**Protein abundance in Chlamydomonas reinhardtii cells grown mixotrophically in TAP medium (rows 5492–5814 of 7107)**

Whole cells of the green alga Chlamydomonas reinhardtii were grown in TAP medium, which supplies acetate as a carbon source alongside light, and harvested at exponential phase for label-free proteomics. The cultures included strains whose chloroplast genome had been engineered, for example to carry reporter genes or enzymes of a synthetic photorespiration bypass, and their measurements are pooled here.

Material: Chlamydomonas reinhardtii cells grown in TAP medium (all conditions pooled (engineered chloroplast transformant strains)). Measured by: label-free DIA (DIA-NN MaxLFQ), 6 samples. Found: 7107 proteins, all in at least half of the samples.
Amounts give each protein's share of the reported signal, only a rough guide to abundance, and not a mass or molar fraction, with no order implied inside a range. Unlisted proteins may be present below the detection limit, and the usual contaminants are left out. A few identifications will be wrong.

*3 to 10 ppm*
AOX1 Ubiquinol oxidase
CFAP54 Cilia- and flagella-associated protein 54
CHLREDRAFT_24358 Tektin
CHLRE_01g000600v5 NLE domain-containing protein
CHLRE_01g001150v5 Uncharacterized protein
CHLRE_01g002201v5 Uncharacterized protein
CHLRE_01g003500v5 Trafficking protein particle complex subunit 11 domain-containing protein
CHLRE_01g003800v5 Protein kinase domain-containing protein
CHLRE_01g012300v5 Nudix hydrolase domain-containing protein
CHLRE_01g017300v5 Uncharacterized protein
CHLRE_01g019950v5 J domain-containing protein
CHLRE_01g026050v5 Uncharacterized protein
CHLRE_01g026150v5 Uncharacterized protein
CHLRE_01g033250v5 Uncharacterized protein
CHLRE_01g034500v5 Sfi1 spindle body domain-containing protein
CHLRE_01g034650v5 Anaphase-promoting complex subunit 5
CHLRE_01g035100v5 phosphoribosylaminoimidazole carboxylase
CHLRE_01g036600v5 Exonuclease domain-containing protein
CHLRE_01g039600v5 Non-specific serine/threonine protein kinase
CHLRE_01g042850v5 Cytochrome b5 heme-binding domain-containing protein
CHLRE_01g046150v5 Aminopeptidase P N-terminal domain-containing protein
CHLRE_01g055550v5 Uncharacterized protein
CHLRE_01g063632v5 DNA-(apurinic or apyrimidinic site) lyase
CHLRE_02g075200v5 Peptidase M3A/M3B catalytic domain-containing protein
CHLRE_02g077850v5 Flagellar associated protein
CHLRE_02g080400v5 Uncharacterized protein
CHLRE_02g081200v5 GPN-loop GTPase 2
CHLRE_02g081300v5 Nudix hydrolase domain-containing protein
CHLRE_02g090500v5 ATP-dependent RNA helicase
CHLRE_02g093350v5 Flagellar associated protein
CHLRE_02g095104v5 SPT2 chromatin protein
CHLRE_02g095500v5 Uncharacterized protein
CHLRE_02g097600v5 Methyltransferase FkbM domain-containing protein
CHLRE_02g101000v5 Phosphoribulokinase/uridine kinase domain-containing protein
CHLRE_02g101900v5 3'-5' exonuclease domain-containing protein
CHLRE_02g102700v5 Uncharacterized protein
CHLRE_02g111150v5 EGF-like domain-containing protein
CHLRE_02g111950v5 Protein kinase domain-containing protein
CHLRE_02g113750v5 Glycosyltransferase 2-like domain-containing protein
CHLRE_02g113900v5 Uncharacterized protein
CHLRE_02g118650v5 Uncharacterized protein
CHLRE_02g141000v5 Dicer-like protein
CHLRE_02g141700v5 EF-hand domain-containing protein
CHLRE_02g144008v5 Uncharacterized protein
CHLRE_02g144252v5 Ion transport domain-containing protein
CHLRE_03g144184v5 Uncharacterized protein
CHLRE_03g144284v5 BTB domain-containing protein
CHLRE_03g144524v5 Fungal lipase-like domain-containing protein
CHLRE_03g146507v5 serine C-palmitoyltransferase
CHLRE_03g148000v5 Uncharacterized protein
CHLRE_03g150700v5 MYND-type domain-containing protein
CHLRE_03g150850v5 RING-type domain-containing protein
CHLRE_03g152500v5 SET domain-containing protein
CHLRE_03g154300v5 Flagellar associated protein
CHLRE_03g155600v5 Uncharacterized protein
CHLRE_03g159650v5 Elongation factor Tu, chloroplastic
CHLRE_03g159750v5 Vacuolar protein-sorting-associated protein 36
CHLRE_03g159950v5 NUC153 domain-containing protein
CHLRE_03g162050v5 Histone deacetylase domain-containing protein
CHLRE_03g163000v5 Centrosomal protein POC5
CHLRE_03g166600v5 DUF4042 domain-containing protein
CHLRE_03g173700v5 Kinesin motor domain-containing protein
CHLRE_03g178350v5 EF-hand domain-containing protein
CHLRE_03g179050v5 Uncharacterized protein
CHLRE_03g183650v5 glycerophosphodiester phosphodiesterase
CHLRE_03g190150v5 Uncharacterized protein
CHLRE_03g190900v5 PhoD-like phosphatase domain-containing protein
CHLRE_03g193050v5 Cleavage/polyadenylation specificity factor A subunit N-terminal domain-containing protein
CHLRE_03g195366v5 Uncharacterized protein
CHLRE_03g197400v5 Uncharacterized protein
CHLRE_03g201332v5 SET domain-containing protein
CHLRE_03g202561v5 PFU domain-containing protein
CHLRE_03g203351v5 Uncharacterized protein
CHLRE_03g203793v5 Glycosyl transferase CAP10 domain-containing protein
CHLRE_03g204241v5 Uncharacterized protein
CHLRE_03g204689v5 Phosphodiesterase
CHLRE_03g205000v5 Uncharacterized protein
CHLRE_03g205350v5 3'-5' exonuclease domain-containing protein
CHLRE_03g206929v5 Peptidase M50 domain-containing protein
CHLRE_03g207150v5 Amine oxidase domain-containing protein
CHLRE_03g207901v5 Uncharacterized protein
CHLRE_03g208049v5 CBS domain-containing protein
CHLRE_03g208497v5 Flagellar associated protein
CHLRE_03g208721v5 EF-hand domain-containing protein
CHLRE_03g210849v5 Protein kinase domain-containing protein
CHLRE_04g218150v5 protein-serine/threonine phosphatase
CHLRE_04g218300v5 U3 small nucleolar RNA-associated protein 25
CHLRE_04g221650v5 DNA topoisomerase (ATP-hydrolyzing)
CHLRE_04g222550v5 Uncharacterized protein
CHLRE_04g222950v5 Surfeit locus 2
CHLRE_04g226200v5 Protein kinase domain-containing protein
CHLRE_04g233102v5 BRCT domain-containing protein
CHLRE_05g232004v5 DRBM domain-containing protein
CHLRE_05g237600v5 Uncharacterized protein
CHLRE_05g237750v5 Flagellar associated protein
CHLRE_05g242650v5 Uncharacterized protein
CHLRE_05g244750v5 Uncharacterized protein
CHLRE_05g247900v5 F-box domain-containing protein
CHLRE_05g248550v5 Uncharacterized protein
CHLRE_06g249700v5 Uncharacterized protein
CHLRE_06g250500v5 ATP-dependent (S)-NAD(P)H-hydrate dehydratase
CHLRE_06g253250v5 MADS-box domain-containing protein
CHLRE_06g257600v5 Flagellar autotomy protein
CHLRE_06g257850v5 Protein phosphatase
CHLRE_06g262800v5 PHD-type domain-containing protein
CHLRE_06g265900v5 5'-deoxynucleotidase
CHLRE_06g268501v5 A-kinase anchor protein 7-like phosphoesterase domain-containing protein
CHLRE_06g269400v5 [histone H3]-dimethyl-L-lysine(36) demethylase
CHLRE_06g270350v5 Beta-amylase
CHLRE_06g270700v5 PWWP domain-containing protein
CHLRE_06g272350v5 Flagellar associated protein
CHLRE_06g273150v5 Ribosomal RNA methyltransferase FtsJ domain-containing protein
CHLRE_06g273250v5 Glycerol-3-phosphate acyltransferase
CHLRE_06g275400v5 Centromere protein J C-terminal domain-containing protein
CHLRE_06g276550v5 Histone H2B
CHLRE_06g278178v5 Uncharacterized protein
CHLRE_06g278227v5 Lipoyl-binding domain-containing protein
CHLRE_06g278237v5 Uncharacterized protein
CHLRE_06g278350v5 Uncharacterized protein
CHLRE_06g284400v5 Homologous-pairing protein 2 homolog
CHLRE_06g287950v5 Helicase C-terminal domain-containing protein
CHLRE_06g291300v5 Uncharacterized protein
CHLRE_06g293650v5 Uncharacterized protein
CHLRE_06g294850v5 E2 ubiquitin-conjugating enzyme
CHLRE_06g295050v5 F-box domain-containing protein
CHLRE_06g296850v5 Flagellar associated protein
CHLRE_06g301900v5 Uncharacterized protein
CHLRE_06g303183v5 Flagellar associated protein
CHLRE_06g303800v5 Flagellar associated protein
CHLRE_06g307650v5 Glycoside-hydrolase family GH114 TIM-barrel domain-containing protein
CHLRE_07g315450v5 Uncharacterized protein
CHLRE_07g316100v5 Trafficking protein particle complex subunit 11 domain-containing protein
CHLRE_07g316800v5 Uncharacterized protein
CHLRE_07g319750v5 ATP-dependent RNA helicase
CHLRE_07g320800v5 Ribonuclease H2 subunit B wHTH domain-containing protein
CHLRE_07g323000v5 DP1
CHLRE_07g325754v5 Protein kinase domain-containing protein
CHLRE_07g326250v5 Uncharacterized protein
CHLRE_07g327150v5 JmjC domain-containing protein
CHLRE_07g330100v5 dolichyl-diphosphooligosaccharide--protein glycotransferase
CHLRE_07g333400v5 Peptidase M11 gametolysin domain-containing protein
CHLRE_07g336250v5 Protein FRA10AC1
CHLRE_07g337000v5 Aminotransferase class V domain-containing protein
CHLRE_07g344850v5 Nudix hydrolase domain-containing protein
CHLRE_07g347750v5 Nucleotide-diphospho-sugar transferase domain-containing protein
CHLRE_07g349050v5 MIF4G domain-containing protein
CHLRE_07g353500v5 AP2/ERF domain-containing protein
CHLRE_08g358556v5 Uncharacterized protein
CHLRE_08g358800v5 Aminotransferase class V domain-containing protein
CHLRE_08g360001v5 Pherophorin domain-containing protein
CHLRE_08g361900v5 Uncharacterized protein
CHLRE_08g365950v5 Serine aminopeptidase S33 domain-containing protein
CHLRE_08g374150v5 Galactose-1-phosphate uridyl transferase N-terminal domain-containing protein
CHLRE_08g375150v5 Ankyrin repeat domain-containing protein
CHLRE_08g379800v5 EGF-like domain-containing protein
CHLRE_08g381516v5 Uncharacterized protein
CHLRE_09g387750v5 F-box domain-containing protein
CHLRE_09g388541v5 Uncharacterized protein
CHLRE_09g388600v5 Zinc finger PHD-type domain-containing protein
CHLRE_09g388615v5 Protein pelota homolog
CHLRE_09g389750v5 C2H2-type domain-containing protein
CHLRE_09g392171v5 Glycosyltransferase
CHLRE_09g392282v5 Uncharacterized protein
CHLRE_09g394695v5 C2 domain-containing protein
CHLRE_09g394954v5 VTT domain-containing protein
CHLRE_09g395350v5 Uncharacterized protein
CHLRE_09g395584v5 PHD-type domain-containing protein
CHLRE_09g397105v5 Cytochrome P450, CYP711 clan
CHLRE_09g398150v5 protein-tyrosine-phosphatase
CHLRE_09g399215v5 EF-hand domain-containing protein
CHLRE_09g401050v5 Right handed beta helix domain-containing protein
CHLRE_09g401997v5 6-phosphogluconate dehydrogenase
CHLRE_09g406650v5 Uncharacterized protein
CHLRE_09g407900v5 S-adenosylmethionine-dependent methyltransferase domain-containing protein
CHLRE_09g408750v5 SnoaL-like domain-containing protein
CHLRE_09g412500v5 YqaJ viral recombinase domain-containing protein
CHLRE_09g416450v5 Uncharacterized protein
CHLRE_10g419400v5 PHD-type domain-containing protein
CHLRE_10g419450v5 Protein kinase domain-containing protein
CHLRE_10g424775v5 HMA domain-containing protein
CHLRE_10g425750v5 WD repeat domain phosphoinositide-interacting protein 3
CHLRE_10g438250v5 Uncharacterized protein
CHLRE_10g438500v5 Uncharacterized protein
CHLRE_10g441650v5 Vacuolar protein sorting-associated protein 13 VPS13 adaptor binding domain-containing protein
CHLRE_10g442150v5 Uncharacterized protein
CHLRE_10g442650v5 DNA helicase
CHLRE_10g443550v5 protein-serine/threonine phosphatase
CHLRE_10g445750v5 MICOS complex subunit MIC12
CHLRE_10g452300v5 Uncharacterized protein
CHLRE_10g454550v5 Mitochondrial cytochrome c oxidase assembly protein COX19
CHLRE_10g460000v5 HAUS augmin-like complex subunit 3 N-terminal domain-containing protein
CHLRE_10g461150v5 Uncharacterized protein
CHLRE_10g463150v5 Uncharacterized protein
CHLRE_10g463900v5 Uncharacterized protein
CHLRE_10g464264v5 N-acetyltransferase domain-containing protein
CHLRE_10g464950v5 General transcription factor 3C polypeptide 3
CHLRE_10g465950v5 U4/U6.U5 small nuclear ribonucleoprotein 27kDa protein domain-containing protein
CHLRE_10g466350v5 non-specific serine/threonine protein kinase
CHLRE_11g467576v5 SAP domain-containing protein
CHLRE_11g467627v5 Cytochrome P450
CHLRE_11g467744v5 Uncharacterized protein
CHLRE_11g474900v5 Uncharacterized protein
CHLRE_11g478528v5 Uncharacterized protein
CHLRE_11g479450v5 Uncharacterized protein
CHLRE_11g481200v5 procollagen-proline 4-dioxygenase
CHLRE_12g488500v5 J domain-containing protein
CHLRE_12g489250v5 Uncharacterized protein
CHLRE_12g493750v5 Nucleotide-diphospho-sugar transferase domain-containing protein
CHLRE_12g494550v5 RRM domain-containing protein
CHLRE_12g495000v5 Uncharacterized protein
CHLRE_12g495900v5 Peptidase M3A/M3B catalytic domain-containing protein
CHLRE_12g497500v5 NAD-dependent epimerase/dehydratase domain-containing protein
CHLRE_12g502500v5 EGF-like domain-containing protein
CHLRE_12g512700v5 TFIIE beta domain-containing protein
CHLRE_12g513300v5 Uncharacterized protein
CHLRE_12g518107v5 B-block binding subunit of TFIIIC domain-containing protein
CHLRE_12g518150v5 Uncharacterized protein
CHLRE_12g520050v5 Uncharacterized protein
CHLRE_12g522200v5 BZIP domain-containing protein
CHLRE_12g522250v5 Dynamin N-terminal domain-containing protein
CHLRE_12g527350v5 Uncharacterized protein
CHLRE_12g527650v5 Uncharacterized protein
CHLRE_12g530000v5 Protein kinase domain-containing protein
CHLRE_12g531850v5 Uncharacterized protein
CHLRE_12g533950v5 Cobalt transport protein
CHLRE_12g535100v5 Protein kinase domain-containing protein
CHLRE_12g536600v5 Flagellar associated protein
CHLRE_12g537750v5 Rab-GAP TBC domain-containing protein
CHLRE_12g538650v5 uroporphyrinogen-III C-methyltransferase
CHLRE_12g540050v5 Cyclic nucleotide-binding domain-containing protein
CHLRE_12g541904v5 F-box domain-containing protein
CHLRE_12g543052v5 FAD-binding domain-containing protein
CHLRE_12g544662v5 Uncharacterized protein
CHLRE_12g545000v5 Uncharacterized protein
CHLRE_12g547302v5 Pyrrolo-quinoline quinone repeat domain-containing protein
CHLRE_12g548550v5 Uncharacterized protein
CHLRE_12g549200v5 Nucleotide-diphospho-sugar transferase domain-containing protein
CHLRE_12g553800v5 Uncharacterized protein
CHLRE_13g561850v5 Carbohydrate kinase PfkB domain-containing protein
CHLRE_13g562100v5 Flagellar associated protein
CHLRE_13g562250v5 Uncharacterized protein
CHLRE_13g563800v5 Myosin motor domain-containing protein
CHLRE_13g565260v5 Protein kinase domain-containing protein
CHLRE_13g567150v5 Uncharacterized protein
CHLRE_13g568200v5 Nucleotide-diphospho-sugar transferase domain-containing protein
CHLRE_13g569700v5 Uncharacterized protein
CHLRE_13g574900v5 1,3-beta-glucan synthase
CHLRE_13g575101v5 Protein kinase domain-containing protein
CHLRE_13g575150v5 C3H1-type domain-containing protein
CHLRE_13g575250v5 Protein MON2 homolog
CHLRE_13g575600v5 Uncharacterized protein
CHLRE_13g579000v5 Uncharacterized protein
CHLRE_13g582201v5 Nudix hydrolase domain-containing protein
CHLRE_13g587450v5 5-formyltetrahydrofolate cyclo-ligase
CHLRE_13g587800v5 Rotatin N-terminal domain-containing protein
CHLRE_13g589300v5 Condensin complex subunit 2
CHLRE_13g591501v5 Pseudouridine synthase I TruA alpha/beta domain-containing protein
CHLRE_13g604501v5 U-box domain-containing protein
CHLRE_13g605100v5 Phosphodiesterase
CHLRE_13g605200v5 Peptidase M11 gametolysin domain-containing protein
CHLRE_14g609250v5 Uncharacterized protein
CHLRE_14g610663v5 Exonuclease domain-containing protein
CHLRE_14g611300v5 Channelopsin 1
CHLRE_14g614600v5 Uncharacterized protein
CHLRE_14g623700v5 RAP domain-containing protein
CHLRE_14g626950v5 Uncharacterized protein
CHLRE_14g628500v5 NAD-dependent epimerase/dehydratase domain-containing protein
CHLRE_14g628600v5 Guanylate cyclase domain-containing protein
CHLRE_14g630450v5 Uncharacterized protein
CHLRE_15g635750v5 RING-type E3 ubiquitin transferase
CHLRE_15g636600v5 Uncharacterized protein
CHLRE_15g638304v5 RAP domain-containing protein
CHLRE_15g638950v5 RAP domain-containing protein
CHLRE_16g653450v5 BAR domain-containing protein
CHLRE_16g654350v5 C2H2-type domain-containing protein
CHLRE_16g657400v5 J domain-containing protein
CHLRE_16g658200v5 Protein NO VEIN C-terminal domain-containing protein
CHLRE_16g660024v5 KANL3/Tex30 alpha/beta hydrolase-like domain-containing protein
CHLRE_16g660900v5 Kinesin motor domain-containing protein
CHLRE_16g663315v5 Uncharacterized protein
CHLRE_16g663600v5 Major facilitator superfamily (MFS) profile domain-containing protein
CHLRE_16g664700v5 SURF1-like protein
CHLRE_16g664750v5 Uncharacterized protein
CHLRE_16g666500v5 Uncharacterized protein
CHLRE_16g667800v5 Flagellar associated protein
CHLRE_16g668050v5 Peptidase A2 domain-containing protein
CHLRE_16g674050v5 Enoyl reductase (ER) domain-containing protein
CHLRE_16g674534v5 Uncharacterized protein
CHLRE_16g675850v5 Acyl-CoA dehydrogenase
CHLRE_16g676050v5 Actin-related protein 3
CHLRE_16g676309v5 Aurora kinase
CHLRE_16g676981v5 MSP domain-containing protein
CHLRE_16g679650v5 Calponin-homology (CH) domain-containing protein
CHLRE_16g680566v5 PPM-type phosphatase domain-containing protein
CHLRE_16g681578v5 Cdc23 domain-containing protein
CHLRE_16g685277v5 Uncharacterized protein
CHLRE_16g688500v5 Uncharacterized protein
CHLRE_16g692902v5 Anaphase-promoting complex subunit 4 WD40 domain-containing protein
CHLRE_16g693204v5 EF-hand domain-containing protein
CHLRE_17g703550v5 BAH domain-containing protein
CHLRE_17g706300v5 General transcription and DNA repair factor IIH helicase subunit XPD
CHLRE_17g708400v5 Peptidase S8/S53 domain-containing protein
CHLRE_17g714229v5 Uncharacterized protein
CHLRE_17g718100v5 CRAL-TRIO domain-containing protein
CHLRE_17g719876v5 Uncharacterized protein
CHLRE_17g720261v5 DUF676 domain-containing protein
CHLRE_17g720700v5 Uncharacterized protein
CHLRE_17g722950v5 Uncharacterized protein
CHLRE_17g723450v5 NACHT domain-containing protein
CHLRE_17g724150v5 Dynamin-related GTPase
CHLRE_17g724250v5 Uncharacterized protein
CHLRE_17g726800v5 CCR4-NOT transcription complex subunit 11
CHLRE_17g727550v5 Uncharacterized protein
CHLRE_17g739201v5 Uncharacterized protein
CHLRE_17g744247v5 Origin recognition complex subunit 3 N-terminal domain-containing protein
CHLRE_18g749697v5 Fucosyltransferase
CHLRE_24g755847v5 Metallo-beta-lactamase domain-containing protein
DHC1 Dynein-1-alpha heavy chain, flagellar inner arm I1 complex
EZY14 Phosphate translocator protein
GATA Glutamyl-tRNA(Gln) amidotransferase subunit A, chloroplastic/mitochondrial
GCP1 Glycoprotease 1
ROC114 RHYTHM OF CHLOROPLAST 114
ycf4 Photosystem I assembly protein Ycf4